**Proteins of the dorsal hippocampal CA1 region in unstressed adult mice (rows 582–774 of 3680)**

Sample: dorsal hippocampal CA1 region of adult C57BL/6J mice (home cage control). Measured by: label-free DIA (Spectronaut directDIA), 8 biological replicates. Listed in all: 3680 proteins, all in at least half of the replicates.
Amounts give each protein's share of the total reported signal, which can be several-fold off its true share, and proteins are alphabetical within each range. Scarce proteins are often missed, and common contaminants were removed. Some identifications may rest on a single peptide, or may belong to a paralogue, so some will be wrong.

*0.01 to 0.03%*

| gene | name |
| --- | --- |
| Abi2 | Abl interactor 2 |
| Abr | Active breakpoint cluster region-related protein |
| Acp1 | Low molecular weight phosphotyrosine protein phosphatase |
| Acsl6 | Long-chain-fatty-acid--CoA ligase 6 |
| Add3 | Gamma-adducin |
| Agap3 | Arf-GAP with GTPase, ANK repeat and PH domain-containing protein 3 |
| Ahcyl2 | Putative adenosylhomocysteinase 3 |
| Aldh1l1 | Cytosolic 10-formyltetrahydrofolate dehydrogenase |
| Ass1 | Argininosuccinate synthase |
| Atic | Bifunctional purine biosynthesis protein ATIC |
| Atp2a1 | Sarcoplasmic/endoplasmic reticulum calcium ATPase 1 |
| Atp5f1e | ATP synthase F(1) complex subunit epsilon, mitochondrial |
| Atp6v0c | V-type proton ATPase 16 kDa proteolipid subunit c |
| Atp6v1h | V-type proton ATPase subunit H |
| Atp8a1 | Phospholipid-transporting ATPase IA |
| Baiap2 | BAR/IMD domain-containing adapter protein 2 |
| Bcas1 | Breast carcinoma-amplified sequence 1 homolog |
| Bpnt1 | 3'(2'),5'-bisphosphate nucleotidase 1 |
| Bsg | Basigin |
| Bsn | Protein bassoon |
| Cacng8 | Voltage-dependent calcium channel gamma-8 subunit |
| Cadm4 | Cell adhesion molecule 4 |
| Camk2g | Calcium/calmodulin-dependent protein kinase type II subunit gamma |
| Capn2 | Calpain-2 catalytic subunit |
| Cct5 | T-complex protein 1 subunit epsilon |
| Cct7 | T-complex protein 1 subunit eta |
| Cd47 | Leukocyte surface antigen CD47 |
| Cdipt | CDP-diacylglycerol--inositol 3-phosphatidyltransferase |
| Ckm | Creatine kinase M-type |
| Clu | Clusterin |
| Coro1b | Coronin-1B |
| Coro2b | Coronin-2B |
| Cplx1 | Complexin-1 |
| Crk | Adapter molecule crk |
| Cyb5b | Cytochrome b5 type B |
| Dars1 | Aspartate--tRNA ligase, cytoplasmic |
| Dbnl | Drebrin-like protein |
| Ddost | Dolichyl-diphosphooligosaccharide--protein glycosyltransferase 48 kDa subunit |
| Dlg2 | Disks large homolog 2 |
| Dmxl2 | DmX-like protein 2 |
| Dnm1l | Dynamin-1-like protein |
| Dnpep | Aspartyl aminopeptidase |
| Dpp6 | A-type potassium channel modulatory protein DPP6 |
| Dync1li1 | Cytoplasmic dynein 1 light intermediate chain 1 |
| Eef1b | Elongation factor 1-beta |
| Eef1d | Elongation factor 1-delta |
| Efhd2 | EF-hand domain-containing protein D2 |
| Ehd3 | EH domain-containing protein 3 |
| Elavl1 | ELAV-like protein 1 |
| Epb41l1 | Band 4.1-like protein 1 |
| Epdr1 | Mammalian ependymin-related protein 1 |
| Etfdh | Electron transfer flavoprotein-ubiquinone oxidoreductase, mitochondrial |
| Faah | Fatty-acid amide hydrolase 1 |
| Fabp5 | Fatty acid-binding protein 5 |
| Fam162a | Protein FAM162A |
| Fbxo2 | F-box only protein 2 |
| Fkbp2 | Peptidyl-prolyl cis-trans isomerase FKBP2 |
| Flot1 | Flotillin-1 |
| Fus | RNA-binding protein FUS |
| Fxyd7 | FXYD domain-containing ion transport regulator 7 |
| Ganab | Neutral alpha-glucosidase AB |
| Gap43 | Neuromodulin |
| Glod4 | Glyoxalase domain-containing protein 4 |
| Gmfb | Glia maturation factor beta |
| Gna13 | Guanine nucleotide-binding protein subunit alpha-13 |
| Gnal | Guanine nucleotide-binding protein G(olf) subunit alpha |
| Gng3 | Guanine nucleotide-binding protein G(I)/G(S)/G(O) subunit gamma-3 |
| Golga2 | Golgin subfamily A member 2 |
| Gprin1 | G protein-regulated inducer of neurite outgrowth 1 |
| Gps1 | COP9 signalosome complex subunit 1 |
| Grb2 | Growth factor receptor-bound protein 2 |
| Gsta4 | Glutathione S-transferase A4 |
| H1-0 | Histone H1.0 |
| Hdhd2 | Haloacid dehalogenase-like hydrolase domain-containing protein 2 |
| Hibadh | 3-hydroxyisobutyrate dehydrogenase, mitochondrial |
| Hnrnpm | Heterogeneous nuclear ribonucleoprotein M |
| Idh2 | Isocitrate dehydrogenase [NADP], mitochondrial |
| Insrr | Insulin receptor-related protein |
| Iqsec1 | IQ motif and SEC7 domain-containing protein 1 |
| Itpa | Inosine triphosphate pyrophosphatase |
| Jam3 | Junctional adhesion molecule C |
| Kbtbd11 | Kelch repeat and BTB domain-containing protein 11 |
| Lancl1 | Glutathione S-transferase LANCL1 |
| Letm1 | Mitochondrial proton/calcium exchanger protein |
| Lta4h | Leukotriene A-4 hydrolase |
| Maoa | Amine oxidase [flavin-containing] A |
| Maob | Amine oxidase [flavin-containing] B |
| Mtch2 | Mitochondrial carrier homolog 2 |
| Myef2 | Myelin expression factor 2 |
| Nars1 | Asparagine--tRNA ligase, cytoplasmic |
| Ndrg1 | Protein NDRG1 |
| Ndufa2 | NADH dehydrogenase [ubiquinone] 1 alpha subcomplex subunit 2 |
| Ndufb1 | NADH dehydrogenase [ubiquinone] 1 beta subcomplex subunit 1 |
| Ndufb7 | NADH dehydrogenase [ubiquinone] 1 beta subcomplex subunit 7 |
| Ndufb8 | NADH dehydrogenase [ubiquinone] 1 beta subcomplex subunit 8, mitochondrial |
| Ndufb9 | NADH dehydrogenase [ubiquinone] 1 beta subcomplex subunit 9 |
| Nptx1 | Neuronal pentraxin-1 |
| Nrcam | Neuronal cell adhesion molecule |
| Numbl | Numb-like protein |
| Nup93 | Nuclear pore complex protein Nup93 |
| Oat | Ornithine aminotransferase, mitochondrial |
| Ola1 | Obg-like ATPase 1 |
| Opa1 | Dynamin-like GTPase OPA1, mitochondrial |
| Opalin | Opalin |
| Osbpl1a | Oxysterol-binding protein-related protein 1 |
| Pafah1b2 | Platelet-activating factor acetylhydrolase IB subunit alpha2 |
| Pcca | Propionyl-CoA carboxylase alpha chain, mitochondrial |
| Pccb | Propionyl-CoA carboxylase beta chain, mitochondrial |
| Pdia6 | Protein disulfide-isomerase A6 |
| Pex5l | PEX5-related protein |
| Pfkl | ATP-dependent 6-phosphofructokinase, liver type |
| Pgls | 6-phosphogluconolactonase |
| Pgrmc1 | Membrane-associated progesterone receptor component 1 |
| Phyhip | Phytanoyl-CoA hydroxylase-interacting protein |
| Plpbp | Pyridoxal phosphate homeostasis protein |
| Por | NADPH--cytochrome P450 reductase |
| Ppa1 | Inorganic pyrophosphatase |
| Ppib | Peptidyl-prolyl cis-trans isomerase B |
| Ppme1 | Protein phosphatase methylesterase 1 |
| Ppp1ca | Serine/threonine-protein phosphatase PP1-alpha catalytic subunit |
| Ppp1cb | Serine/threonine-protein phosphatase PP1-beta catalytic subunit |
| Ppp1cc | Serine/threonine-protein phosphatase PP1-gamma catalytic subunit |
| Ppp1r9b | Neurabin-2 |
| Ppp2r5e | Serine/threonine-protein phosphatase 2A 56 kDa regulatory subunit epsilon isoform |
| Prkar2a | cAMP-dependent protein kinase type II-alpha regulatory subunit |
| Prkce | Protein kinase C epsilon type |
| Prxl2a | Peroxiredoxin-like 2A |
| Psma2 | Proteasome subunit alpha type-2 |
| Psma3 | Proteasome subunit alpha type-3 |
| Psma5 | Proteasome subunit alpha type-5 |
| Psma6 | Proteasome subunit alpha type-6 |
| Psmb2 | Proteasome subunit beta type-2 |
| Psmc2 | 26S proteasome regulatory subunit 7 |
| Rab11b | Ras-related protein Rab-11B |
| Rab18 | Ras-related protein Rab-18 |
| Rab3c | Ras-related protein Rab-3C |
| Rab6a | Ras-related protein Rab-6A |
| Rabggta | Geranylgeranyl transferase type-2 subunit alpha |
| Rala | Ras-related protein Ral-A |
| Rap2b | Ras-related protein Rap-2b |
| Rapgef2 | Rap guanine nucleotide exchange factor 2 |
| Reps1 | RalBP1-associated Eps domain-containing protein 1 |
| Rnpep | Aminopeptidase B |
| Rogdi | Protein rogdi homolog |
| Rpl11 | Large ribosomal subunit protein uL5 |
| Rpl13 | Large ribosomal subunit protein eL13 |
| Rpl14 | Large ribosomal subunit protein eL14 |
| Rpl23a | Large ribosomal subunit protein uL23 |
| Rpl27 | Large ribosomal subunit protein eL27 |
| Rpl3 | Large ribosomal subunit protein uL3 |
| Rpl7a | Large ribosomal subunit protein eL8 |
| Rplp0 | Large ribosomal subunit protein uL10 |
| Rplp1 | Large ribosomal subunit protein P1 |
| Rplp2 | Large ribosomal subunit protein P2 |
| Rps11 | Small ribosomal subunit protein uS17 |
| Rps16 | Small ribosomal subunit protein uS9 |
| Rps19 | Small ribosomal subunit protein eS19 |
| Rps3 | Small ribosomal subunit protein uS3 |
| Rps3a | Small ribosomal subunit protein eS1 |
| Rtcb | RNA-splicing ligase RtcB homolog |
| Sccpdh | Saccharopine dehydrogenase-like oxidoreductase |
| Scrn1 | Secernin-1 |
| Sgip1 | SH3-containing GRB2-like protein 3-interacting protein 1 |
| Sgta | Small glutamine-rich tetratricopeptide repeat-containing protein alpha |
| Slc2a1 | Solute carrier family 2, facilitated glucose transporter member 1 |
| Slc32a1 | Vesicular inhibitory amino acid transporter |
| Slc44a1 | Choline transporter-like protein 1 |
| Slc6a11 | Sodium- and chloride-dependent GABA transporter 3 |
| Slc6a17 | Sodium-dependent neutral amino acid transporter SLC6A17 |
| Snph | Syntaphilin |
| Snrpd3 | Small nuclear ribonucleoprotein Sm D3 |
| Snx12 | Sorting nexin-12 |
| Snx3 | Sorting nexin-3 |
| Spr | Sepiapterin reductase |
| Srcin1 | SRC kinase signaling inhibitor 1 |
| Srsf1 | Serine/arginine-rich splicing factor 1 |
| Srsf7 | Serine/arginine-rich splicing factor 7 |
| Stx1a | Syntaxin-1A |
| Stx7 | Syntaxin-7 |
| Tardbp | TAR DNA-binding protein 43 |
| Tom1l2 | TOM1-like protein 2 |
| Tpm1 | Tropomyosin alpha-1 chain |
| Tpt1 | Translationally-controlled tumor protein |
| Tst | Thiosulfate sulfurtransferase |
| Twf1 | Twinfilin-1 |
| Txn | Thioredoxin |
| Uqcr10 | Cytochrome b-c1 complex subunit 9 |
| Vat1 | Synaptic vesicle membrane protein VAT-1 homolog |
| Wasl | Actin nucleation-promoting factor WASL |
| Wdr47 | WD repeat-containing protein 47 |
| Wdr7 | WD repeat-containing protein 7 |
| Xpnpep1 | Xaa-Pro aminopeptidase 1 |
| Yars1 | Tyrosine--tRNA ligase, cytoplasmic |